== ctg-2, CRAL/TRIO and GOLD domain containing, Caenorhabditis elegans [B7WN92] ==

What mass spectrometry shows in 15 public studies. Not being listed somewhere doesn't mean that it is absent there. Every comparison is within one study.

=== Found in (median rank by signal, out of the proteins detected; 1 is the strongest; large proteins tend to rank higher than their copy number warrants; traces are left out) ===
• larva [#1200 of 3300 (1 study)]
• whole animal [#2000 of 5000 (3 studies, 2000 to 2800)]
• dauer larva [#1600 of 3100 (1 study)]
• whole organism [#2200 of 5100 (3 studies, 1700 to 2600)]
• young adult [#2400 of 5200 (2 studies, 1400 to 3500)]
• whole body [#2600 of 5100 (4 studies, 2500 to 2900)]

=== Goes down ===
• soluble fraction of lysate from non-synchronized hsp-17 deletion Caenorhabditis elegans heated at 37 °C | added Sip1 vs no added chaperone | 1.7x (n=4)
• whole adult C. elegans worms | day 5 vs day 1 of adulthood, wild type | 1.7x (n=4)
• whole 4-day-old adult Caenorhabditis elegans EG1285 unc-47p::GFP GABAergic reporter worms | 200 µg/mL silica nanoparticles vs water mock control | 1.6x (n=6)